Title: Vacuolar protein sorting 13 homolog A (VPS13A) in Felis catus

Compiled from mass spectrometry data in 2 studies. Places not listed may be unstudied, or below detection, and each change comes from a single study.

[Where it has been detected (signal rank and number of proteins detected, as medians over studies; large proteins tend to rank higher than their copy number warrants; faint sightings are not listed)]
- oocytes [rank 730 of 3200 (1 study)]
- renal cortex [rank 1300 of 2600 (1 study)]
- renal medulla [rank 1500 of 2400 (1 study)]